Protein abundance in human SK-MEL-28 melanoma cells after 24 h of DMSO vehicle (1 to 285 of 3140)

SK-MEL-28 is a human cutaneous melanoma cell line. Here the cells were grown in serum-containing medium and exposed for 24 h to DMSO alone, the solvent used for an experimental imidazo–pyrazole compound. The cells were harvested whole and lysed, and total protein was analysed by label-free mass spectrometry.

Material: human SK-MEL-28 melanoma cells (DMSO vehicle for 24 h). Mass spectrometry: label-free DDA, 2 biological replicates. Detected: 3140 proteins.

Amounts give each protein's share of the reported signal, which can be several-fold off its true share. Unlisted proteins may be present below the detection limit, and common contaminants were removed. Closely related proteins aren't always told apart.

1. VIM	5.6%
2. H4C1	2.4%
3. ACTG1	2.4%
4. H2BC18	2.1%
5. HSPD1	1.9%
6. GAPDH	1.6%
7. H3C15	1.5%
8. ENO1	1.5%
9. H2AC18	1.4%
10. PKM	1.4%
11. MDH2	1.3%
12. NPM1	1.1%
13. EEF1A1	1.1%
14. HSPA8	1%
15. HSP90AB1	0.94%
16. HSPA5	0.88%
17. H1-4	0.76%
18. HSPE1	0.74%
19. NCL	0.73%
20. LDHA	0.69%
21. LMNA	0.68%
22. EEF2	0.67%
23. ANXA5	0.67%
24. ALDOA	0.63%
25. SLC25A5	0.61%
26. PDIA3	0.59%
27. TUBA1B	0.58%
28. HSP90B1	0.58%
29. ATP5F1A	0.56%
30. TUBB	0.54%
31. HSPA9	0.52%
32. P4HB	0.44%
33. ATP5F1B	0.44%
34. HNRNPA2B1	0.43%
35. HNRNPU	0.42%
36. PLEC	0.42%
37. ANXA2	0.41%
38. CAPG	0.4%
39. IFI16	0.4%
40. MYH9	0.39%
41. PGK1	0.36%
42. HADHA	0.36%
43. PPIA	0.35%
44. HNRNPM	0.35%
45. YWHAZ	0.34%
46. AHNAK	0.33%
47. RPS27A	0.33%
48. PRKDC	0.33%
49. ACTN4	0.33%
50. HSP90AA1	0.31%
51. H1-5	0.31%
52. VCP	0.3%
53. RPL4	0.3%
54. FLNA	0.3%
55. CALR	0.3%
56. ACTBL2	0.29%
57. TKT	0.29%
58. HNRNPA1	0.29%
59. PDIA4	0.28%
60. RPL6	0.28%
61. HADHB	0.28%
62. EIF4A1	0.27%
63. PPIB	0.26%
64. RPL3	0.26%
65. RPS4X	0.26%
66. RPL7A	0.26%
67. PRDX1	0.25%
68. RPS6	0.25%
69. CTSD	0.24%
70. ATP1A1	0.24%
71. HNRNPC	0.24%
72. VDAC1	0.24%
73. RPL7	0.24%
74. RPS9	0.23%
75. LGALS1	0.23%
76. CLTC	0.23%
77. SLC25A3	0.23%
78. LRPPRC	0.23%
79. PMEL	0.22%
80. PDIA6	0.22%
81. RPS3	0.22%
82. RPL13A	0.22%
83. DHX9	0.22%
84. XRCC5	0.21%
85. RPS18	0.21%
86. RPS3A	0.2%
87. XRCC6	0.2%
88. DYNC1H1	0.2%
89. CANX	0.2%
90. RPL8	0.19%
91. ANXA1	0.19%
92. SFPQ	0.19%
93. MSN	0.19%
94. IQGAP1	0.19%
95. HNRNPK	0.19%
96. RPS2	0.18%
97. RPS16	0.18%
98. NONO	0.18%
99. NME2	0.18%
100. RRBP1	0.18%
101. LDHB	0.18%
102. SHMT2	0.18%
103. EEF1G	0.17%
104. PARK7	0.17%
105. GPI	0.17%
106. RPS19	0.17%
107. IMMT	0.17%
108. FASN	0.17%
109. ANXA6	0.17%
110. RPL5	0.17%
111. RPS11	0.17%
112. LRRC59	0.17%
113. PYGB	0.17%
114. GSN	0.16%
115. PTBP1	0.16%
116. TPI1	0.16%
117. SNRNP200	0.16%
118. GANAB	0.16%
119. RPL15	0.16%
120. LGALS3	0.16%
121. RPS13	0.16%
122. DDX5	0.15%
123. TUFM	0.15%
124. RPL18	0.15%
125. RACK1	0.15%
126. CD63	0.15%
127. HNRNPR	0.15%
128. TLN1	0.15%
129. RPN1	0.14%
130. PFN1	0.14%
131. CS	0.14%
132. CFL1	0.14%
133. PHGDH	0.14%
134. HNRNPA3	0.14%
135. RAB7A	0.14%
136. CAP1	0.14%
137. PHB2	0.14%
138. RAB1A	0.14%
139. RPL27	0.14%
140. HNRNPL	0.14%
141. RPL26	0.14%
142. CCT2	0.14%
143. SPTBN1	0.14%
144. RPL28	0.14%
145. RPL14	0.14%
146. SND1	0.14%
147. RPS7	0.14%
148. RPL10A	0.14%
149. RPL13	0.13%
150. ATAD3A	0.13%
151. ACOT7	0.13%
152. MATR3	0.13%
153. ILF3	0.13%
154. RPL19	0.13%
155. RPLP0	0.13%
156. CALU	0.13%
157. TRIM28	0.13%
158. RSL1D1	0.13%
159. RPL22	0.12%
160. RPL11	0.12%
161. ACSL3	0.12%
162. CCT4	0.12%
163. TFRC	0.12%
164. CCT8	0.12%
165. HSPA4	0.12%
166. RPL10	0.12%
167. PARP1	0.12%
168. RPL12	0.12%
169. RAN	0.12%
170. RPL24	0.12%
171. RPL32	0.11%
172. EIF3CL	0.11%
173. PRKCSH	0.11%
174. RPS5	0.11%
175. RALY	0.11%
176. PABPC1	0.11%
177. ATP5PO	0.11%
178. RPS25	0.1%
179. EEF1D	0.1%
180. TALDO1	0.1%
181. RPL23	0.1%
182. MDH1	0.1%
183. RPSA	0.1%
184. RBMX	0.1%
185. AK2	0.1%
186. RPS15A	0.1%
187. CCT3	0.1%
188. PHB1	0.1%
189. RPS8	0.1%
190. OAT	0.1%
191. RPL23A	0.1%
192. PGAM1	0.098%
193. UQCRC2	0.098%
194. HYOU1	0.098%
195. HMGB1	0.097%
196. AHCY	0.097%
197. HSPA1B	0.097%
198. SPTAN1	0.096%
199. VDAC2	0.096%
200. EIF5A	0.096%
201. RPL21	0.096%
202. RPL18A	0.096%
203. ACO2	0.095%
204. RPL17	0.094%
205. SEC22B	0.093%
206. UBA1	0.092%
207. ERP29	0.092%
208. RPL35A	0.091%
209. CTSB	0.091%
210. LMNB1	0.089%
211. GSTO1	0.089%
212. LONP1	0.089%
213. H1-2	0.088%
214. PCBP2	0.088%
215. PRPF8	0.087%
216. GOT2	0.087%
217. PA2G4	0.087%
218. HNRNPH1	0.086%
219. TCP1	0.086%
220. RPS14	0.086%
221. RPL35	0.086%
222. H2AZ2	0.086%
223. RPS23	0.086%
224. RPL31	0.085%
225. RPS20	0.085%
226. RPS10	0.085%
227. CCT6A	0.084%
228. PRKAR1A	0.084%
229. SSBP1	0.083%
230. NQO1	0.083%
231. ETFB	0.082%
232. DHX15	0.082%
233. GSTP1	0.082%
234. ATP2A2	0.081%
235. RTN4	0.081%
236. DNAJB11	0.08%
237. CCT7	0.08%
238. HSD17B12	0.079%
239. SFXN1	0.078%
240. RPS17	0.078%
241. YWHAE	0.077%
242. CSE1L	0.077%
243. VAT1	0.077%
244. HDLBP	0.077%
245. ACTN1	0.076%
246. CSTB	0.076%
247. TPM4	0.075%
248. ETFA	0.075%
249. NNMT	0.075%
250. DDOST	0.074%
251. TCOF1	0.074%
252. ACADM	0.074%
253. ILF2	0.073%
254. MYL6	0.073%
255. KHSRP	0.073%
256. GLS	0.073%
257. KHDRBS1	0.072%
258. FH	0.072%
259. GLUD1	0.071%
260. RPL29	0.071%
261. SF3B3	0.07%
262. CCT5	0.069%
263. YWHAQ	0.069%
264. DLD	0.069%
265. RPL30	0.069%
266. RPL34	0.068%
267. TRAP1	0.068%
268. YBX1	0.067%
269. ATIC	0.067%
270. KPNB1	0.067%
271. EFTUD2	0.067%
272. APMAP	0.067%
273. CAND1	0.067%
274. H3-7	0.066%
275. BCAP31	0.066%
276. UQCRC1	0.066%
277. ATP1B3	0.066%
278. EIF3A	0.065%
279. NOP56	0.065%
280. RPL27A	0.065%
281. HNRNPD	0.064%
282. MYH10	0.064%
283. SLC25A13	0.064%
284. TIMM50	0.063%
285. NOLC1	0.063%

Vimentin leads the list, which fits the mesenchymal-like character of many melanoma lines. Core histones, glycolytic enzymes, chaperones and mitochondrial proteins such as HSPD1 and MDH2 fill most of the remaining top positions, as expected for a whole-cell lysate. Values are each protein's share of the total protein signal, not absolute amounts.